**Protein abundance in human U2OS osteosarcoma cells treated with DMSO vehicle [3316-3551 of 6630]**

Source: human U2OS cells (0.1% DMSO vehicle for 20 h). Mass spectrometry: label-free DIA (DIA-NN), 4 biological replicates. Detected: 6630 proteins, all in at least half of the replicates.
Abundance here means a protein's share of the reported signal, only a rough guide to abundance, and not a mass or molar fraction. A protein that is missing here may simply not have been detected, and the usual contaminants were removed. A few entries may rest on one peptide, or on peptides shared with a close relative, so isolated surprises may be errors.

MFGE8 (Lactadherin): 40 ppm; HEXB (Beta-hexosaminidase subunit beta): 40 ppm; LCP1 (Plastin-2): 40 ppm; RACGAP1 (Rac GTPase-activating protein 1): 40 ppm; PDCD6 (Programmed cell death protein 6): 40 ppm; SRXN1 (Sulfiredoxin-1): 40 ppm; BAZ1A (Bromodomain adjacent to zinc finger domain protein 1A): 40 ppm; ATG16L1 (Autophagy-related protein 16-1): 40 ppm; TINF2 (TERF1-interacting nuclear factor 2): 40 ppm; C19orf12 (Protein C19orf12): 39 ppm; PCBD2 (Pterin-4-alpha-carbinolamine dehydratase 2): 39 ppm; POLR2A (DNA-directed RNA polymerase II subunit RPB1): 39 ppm; UFSP2 (Ufm1-specific protease 2): 39 ppm; UPF2 (Regulator of nonsense transcripts 2): 39 ppm; TBCE (Tubulin-specific chaperone E): 39 ppm; FBXO30 (F-box only protein 30): 39 ppm; PLCD3 (1-phosphatidylinositol 4,5-bisphosphate phosphodiesterase delta-3): 39 ppm; ADO (2-aminoethanethiol dioxygenase): 39 ppm; EXOC2 (Exocyst complex component 2): 39 ppm; TTF2 (Transcription termination factor 2): 39 ppm; CPSF2 (Cleavage and polyadenylation specificity factor subunit 2): 39 ppm; NCOA7 (Nuclear receptor coactivator 7): 39 ppm; MCAM (Cell surface glycoprotein MUC18): 39 ppm; CNTNAP1 (Contactin-associated protein 1): 39 ppm; TIMM17B (Mitochondrial import inner membrane translocase subunit Tim17-B): 39 ppm.
MRPL2 (Large ribosomal subunit protein uL2m): 39 ppm; PREPL (Prolyl endopeptidase-like): 39 ppm; AKT1S1 (Proline-rich AKT1 substrate 1): 39 ppm; SPIN1 (Spindlin-1): 39 ppm; PARP9 (Protein mono-ADP-ribosyltransferase PARP9): 39 ppm; DHX57 (Putative ATP-dependent RNA helicase DHX57): 39 ppm; SAAL1 (Protein SAAL1): 39 ppm; MRI1 (Methylthioribose-1-phosphate isomerase): 39 ppm; S100A9 (Protein S100-A9): 39 ppm; IAH1 (Isoamyl acetate-hydrolyzing esterase 1 homolog): 39 ppm; NEK9 (Serine/threonine-protein kinase Nek9): 39 ppm; COL5A1 (Collagen alpha-1(V) chain): 39 ppm; TMEM120A (Transmembrane protein 120A): 39 ppm; PANX1 (Pannexin-1): 39 ppm; METTL16 (RNA N(6)-adenosine-methyltransferase METTL16): 39 ppm; NAB2 (NGFI-A-binding protein 2): 39 ppm; PKN2 (Serine/threonine-protein kinase N2): 39 ppm; CDC45 (Cell division control protein 45 homolog): 39 ppm; SPRYD4 (SPRY domain-containing protein 4): 39 ppm; RAD21 (Double-strand-break repair protein rad21 homolog): 39 ppm; CEP78 (Centrosomal protein of 78 kDa): 39 ppm; RBM22 (Pre-mRNA-splicing factor RBM22): 39 ppm; SAC3D1 (SAC3 domain-containing protein 1): 39 ppm; RPP40 (Ribonuclease P protein subunit p40): 39 ppm; SMARCD1 (SWI/SNF-related matrix-associated actin-dependent regulator of chromatin subfamily D member 1): 39 ppm.
NT5C2 (Cytosolic purine 5'-nucleotidase): 39 ppm; STX17 (Syntaxin-17): 39 ppm; TFIP11 (Tuftelin-interacting protein 11): 39 ppm; TUBB8B (Tubulin beta 8B): 39 ppm; LACTB (Serine beta-lactamase-like protein LACTB, mitochondrial): 39 ppm; QTRT1 (Queuine tRNA-ribosyltransferase catalytic subunit 1): 39 ppm; APBA1 (Amyloid-beta A4 precursor protein-binding family A member 1): 39 ppm; ZFP91 (E3 ubiquitin-protein ligase ZFP91): 39 ppm; GPR107 (Protein GPR107): 39 ppm; NFYB (Nuclear transcription factor Y subunit beta): 39 ppm; DHX36 (ATP-dependent DNA/RNA helicase DHX36): 38 ppm; PDCD2 (Programmed cell death protein 2): 38 ppm; SERPINB8 (Serpin B8): 38 ppm; CD55 (Complement decay-accelerating factor): 38 ppm; STAM2 (Signal transducing adapter molecule 2): 38 ppm; DHPS (Deoxyhypusine synthase): 38 ppm; TTC27 (Tetratricopeptide repeat protein 27): 38 ppm; COMMD9 (COMM domain-containing protein 9): 38 ppm; MYO18A: 38 ppm; CDKN2AIPNL (CDKN2AIP N-terminal-like protein): 38 ppm; ZC3H11A (Zinc finger CCCH domain-containing protein 11A): 38 ppm; PIK3C2A (Phosphatidylinositol 4-phosphate 3-kinase C2 domain-containing subunit alpha): 38 ppm; PSMB9 (Proteasome subunit beta type-9): 38 ppm; ARAF (Serine/threonine-protein kinase A-Raf): 38 ppm; CHMP7 (Charged multivesicular body protein 7): 38 ppm.
PHLDB1 (Pleckstrin homology-like domain family B member 1): 38 ppm; ZWINT (Outer kinetochore KNL1 complex subunit ZWINT): 38 ppm; SNAPIN (SNARE-associated protein Snapin): 38 ppm; TRIP12 (E3 ubiquitin-protein ligase TRIP12): 38 ppm; MRPS10 (Small ribosomal subunit protein uS10m): 38 ppm; WARS2 (Tryptophan--tRNA ligase, mitochondrial): 38 ppm; MED24 (Mediator of RNA polymerase II transcription subunit 24): 38 ppm; EHD2 (EH domain-containing protein 2): 38 ppm; NARS2 (Asparaginyl-tRNA synthetase): 38 ppm; AMDHD2 (N-acetylglucosamine-6-phosphate deacetylase): 38 ppm; TSTD1 (Thiosulfate:glutathione sulfurtransferase): 38 ppm; PSMG2 (Proteasome assembly chaperone 2): 38 ppm; PEX3 (Peroxisomal biogenesis factor 3): 38 ppm; NEMP1 (Nuclear envelope integral membrane protein 1): 38 ppm; HSP90AA2P (Heat shock protein HSP 90-alpha A2): 38 ppm; MEN1 (Menin): 38 ppm; NOB1 (RNA-binding protein NOB1): 38 ppm; WTAP (Pre-mRNA-splicing regulator WTAP): 38 ppm; ANKRD28 (Serine/threonine-protein phosphatase 6 regulatory ankyrin repeat subunit A): 38 ppm; COQ7 (NADPH-dependent 3-demethoxyubiquinone 3-hydroxylase, mitochondrial): 38 ppm; PARD3 (Partitioning defective 3 homolog): 38 ppm; MAGI1 (Membrane-associated guanylate kinase, WW and PDZ domain-containing protein 1): 38 ppm; FBLN1 (Fibulin-1): 38 ppm; NADK2 (NAD kinase 2, mitochondrial): 38 ppm; NDUFA5 (NADH dehydrogenase [ubiquinone] 1 alpha subcomplex subunit 5): 38 ppm.
FRMPD3 (FERM and PDZ domain-containing protein 3): 38 ppm; EDC3 (Enhancer of mRNA-decapping protein 3): 38 ppm; ARHGEF40 (Rho guanine nucleotide exchange factor 40): 38 ppm; MGME1 (Mitochondrial genome maintenance exonuclease 1): 38 ppm; TMEM223 (Transmembrane protein 223): 38 ppm; NUDT11 (Diphosphoinositol polyphosphate phosphohydrolase 3-beta): 38 ppm; DNAJA4 (DnaJ homolog subfamily A member 4): 37 ppm; BMS1 (Ribosome biogenesis protein BMS1 homolog): 37 ppm; TRIM5 (Tripartite motif-containing protein 5): 37 ppm; KPNA1 (Importin subunit alpha-5): 37 ppm; WIPF2 (WAS/WASL-interacting protein family member 2): 37 ppm; DDX56 (Probable ATP-dependent RNA helicase DDX56): 37 ppm; TRIM21 (E3 ubiquitin-protein ligase TRIM21): 37 ppm; TCP11L1 (T-complex protein 11-like protein 1): 37 ppm; CEP85 (Centrosomal protein of 85 kDa): 37 ppm; PARL (Presenilin-associated rhomboid-like protein, mitochondrial): 37 ppm; TRIM22 (E3 ubiquitin-protein ligase TRIM22): 37 ppm; SCAMP1 (Secretory carrier-associated membrane protein 1): 37 ppm; MRPS11 (Small ribosomal subunit protein uS11m): 37 ppm; GOPC (Golgi-associated PDZ and coiled-coil motif-containing protein): 37 ppm; RELB (Transcription factor RelB): 37 ppm; MGMT (Methylated-DNA--protein-cysteine methyltransferase): 37 ppm; BAK1 (Bcl-2 homologous antagonist/killer): 37 ppm; ALG5 (Dolichyl-phosphate beta-glucosyltransferase): 37 ppm; RABGGTA (Geranylgeranyl transferase type-2 subunit alpha): 37 ppm.
KRTCAP2 (Dolichyl-diphosphooligosaccharide--protein glycosyltransferase subunit KCP2): 37 ppm; LDLR (Low-density lipoprotein receptor): 37 ppm; NELFA (Negative elongation factor A): 37 ppm; TRMT5 (tRNA (guanine(37)-N(1))-methyltransferase): 37 ppm; PTRH1 (Peptidyl-tRNA hydrolase): 37 ppm; TSR2 (Pre-rRNA-processing protein TSR2 homolog): 37 ppm; CRIPT (Cysteine-rich PDZ-binding protein): 37 ppm; ISOC2 (Isochorismatase domain-containing protein 2): 37 ppm; MYL6B (Myosin light chain 6B): 37 ppm; TXN2 (Thioredoxin, mitochondrial): 37 ppm; TFB2M (Dimethyladenosine transferase 2, mitochondrial): 37 ppm; SYS1 (Protein SYS1 homolog): 37 ppm; RBMS1 (RNA-binding motif, single-stranded-interacting protein 1): 37 ppm; GOLM1 (Golgi membrane protein 1): 37 ppm; FANCD2 (Fanconi anemia group D2 protein): 37 ppm; NUDT9 (ADP-ribose pyrophosphatase, mitochondrial): 37 ppm; TRAF2 (TNF receptor-associated factor 2): 37 ppm; GLA (Alpha-galactosidase A): 37 ppm; ALG9 (Alpha-1,2-mannosyltransferase ALG9): 37 ppm; CLPP (ATP-dependent Clp protease proteolytic subunit, mitochondrial): 37 ppm; CHTF18 (Chromosome transmission fidelity protein 18 homolog): 37 ppm; ATP2C1 (Calcium-transporting ATPase type 2C member 1): 37 ppm; FAM20B (Glycosaminoglycan xylosylkinase): 37 ppm; NOL9 (Polynucleotide 5'-hydroxyl-kinase NOL9): 37 ppm; MRPL32 (Large ribosomal subunit protein bL32m): 37 ppm.
ECD (Protein ecdysoneless homolog): 37 ppm; EXOC8 (Exocyst complex component 8): 37 ppm; LUC7L (Putative RNA-binding protein Luc7-like 1): 37 ppm; EXOC3 (Exocyst complex component 3): 37 ppm; FBXO7 (F-box only protein 7): 37 ppm; COG5 (Conserved oligomeric Golgi complex subunit 5): 37 ppm; FAR1 (Fatty acyl-CoA reductase 1): 37 ppm; PALM (Paralemmin-1): 37 ppm; CIAO2B (Cytosolic iron-sulfur assembly component 2B): 37 ppm; FAXC (Failed axon connections homolog): 37 ppm; KIF3B (Kinesin-like protein KIF3B): 37 ppm; TNNC1 (Troponin C, slow skeletal and cardiac muscles): 37 ppm; IFT74 (Intraflagellar transport protein 74 homolog): 37 ppm; SUN2 (SUN domain-containing protein 2): 37 ppm; SMG9 (Nonsense-mediated mRNA decay factor SMG9): 37 ppm; CHCHD1 (Small ribosomal subunit protein mS37): 36 ppm; BRD4 (Bromodomain-containing protein 4): 36 ppm; INTS10 (Integrator complex subunit 10): 36 ppm; TOX4 (TOX high mobility group box family member 4): 36 ppm; USP15 (Ubiquitin carboxyl-terminal hydrolase 15): 36 ppm; MPG (DNA-3-methyladenine glycosylase): 36 ppm; ANKS1A (Ankyrin repeat and SAM domain-containing protein 1A): 36 ppm; POLB (DNA polymerase beta): 36 ppm; TRA2A (Transformer-2 protein homolog alpha): 36 ppm; ATG4B (Cysteine protease ATG4B): 36 ppm.
LIMCH1 (LIM and calponin homology domains-containing protein 1): 36 ppm; CASP4 (Caspase-4): 36 ppm; SCYL2 (SCY1-like protein 2): 36 ppm; RTF1 (RNA polymerase-associated protein RTF1 homolog): 36 ppm; CCDC9B (Coiled-coil domain-containing protein 9B): 36 ppm; SYNGR3 (Synaptogyrin-3): 36 ppm; GNA13 (Guanine nucleotide-binding protein subunit alpha-13): 36 ppm; DTX3L (E3 ubiquitin-protein ligase DTX3L): 36 ppm; PDF (Peptide deformylase, mitochondrial): 36 ppm; ORC4 (Origin recognition complex subunit 4): 36 ppm; RPLP0P6 (Putative ribosomal protein uL10-like): 36 ppm; TBK1 (Serine/threonine-protein kinase TBK1): 36 ppm; STXBP1 (Syntaxin-binding protein 1): 36 ppm; RSRC2 (Arginine/serine-rich coiled-coil protein 2): 36 ppm; NDUFA6 (NADH dehydrogenase [ubiquinone] 1 alpha subcomplex subunit 6): 36 ppm; SERINC1 (Serine incorporator 1): 36 ppm; ZCCHC9 (Zinc finger CCHC domain-containing protein 9): 36 ppm; PMS2 (Mismatch repair endonuclease PMS2): 36 ppm; VEZF1 (Vascular endothelial zinc finger 1): 36 ppm; USP28 (Ubiquitin carboxyl-terminal hydrolase 28): 36 ppm; CD70 (CD70 antigen): 36 ppm; POFUT2 (GDP-fucose protein O-fucosyltransferase 2): 36 ppm; NOA1 (Nitric oxide-associated protein 1): 36 ppm; ACYP1 (Acylphosphatase-1): 36 ppm; EMC3 (ER membrane protein complex subunit 3): 36 ppm.
FASTKD5 (FAST kinase domain-containing protein 5, mitochondrial): 36 ppm; SLC5A6 (Sodium-dependent multivitamin transporter): 36 ppm; RRP7A (Ribosomal RNA-processing protein 7 homolog A): 36 ppm; DMAP1 (DNA methyltransferase 1-associated protein 1): 36 ppm; FAM98C (Protein FAM98C): 36 ppm; EXOC4 (Exocyst complex component 4): 36 ppm; WASL (Actin nucleation-promoting factor WASL): 36 ppm; SLC35E1 (Solute carrier family 35 member E1): 36 ppm; GINS1 (DNA replication complex GINS protein PSF1): 36 ppm; INPP1 (Inositol polyphosphate 1-phosphatase): 36 ppm; PPIL4 (Peptidyl-prolyl cis-trans isomerase-like 4): 36 ppm; PTPMT1 (Phosphatidylglycerophosphatase and protein-tyrosine phosphatase 1): 36 ppm; CTDP1 (RNA polymerase II subunit A C-terminal domain phosphatase): 36 ppm; TMBIM6 (Bax inhibitor 1): 36 ppm; WDHD1 (WD repeat and HMG-box DNA-binding protein 1): 36 ppm; DAXX (Death domain-associated protein 6): 36 ppm; UNK (RING finger protein unkempt homolog): 36 ppm; STAU2 (Double-stranded RNA-binding protein Staufen homolog 2): 36 ppm; RPS6KA1 (Ribosomal protein S6 kinase alpha-1): 36 ppm; ADGRE5 (Adhesion G protein-coupled receptor E5): 36 ppm; TRAF6 (TNF receptor-associated factor 6): 36 ppm; STK26 (Serine/threonine-protein kinase 26): 36 ppm; TMX4 (Thioredoxin-related transmembrane protein 4): 35 ppm; CWC22 (Pre-mRNA-splicing factor CWC22 homolog): 35 ppm; CCNB2 (G2/mitotic-specific cyclin-B2): 35 ppm.
NDUFC2 (NADH dehydrogenase [ubiquinone] 1 subunit C2): 35 ppm; BTAF1 (TATA-binding protein-associated factor 172): 35 ppm; TIMM8B (Mitochondrial import inner membrane translocase subunit Tim8 B): 35 ppm; RPL26L1 (Ribosomal protein uL24-like): 35 ppm; SMURF2 (E3 ubiquitin-protein ligase SMURF2): 35 ppm; MDK (Midkine): 35 ppm; MIPEP (Mitochondrial intermediate peptidase): 35 ppm; SLC4A1AP (Kanadaptin): 35 ppm; CC2D1A (Coiled-coil and C2 domain-containing protein 1A): 35 ppm; CHURC1 (Protein Churchill): 35 ppm; NTM (Neurotrimin): 35 ppm.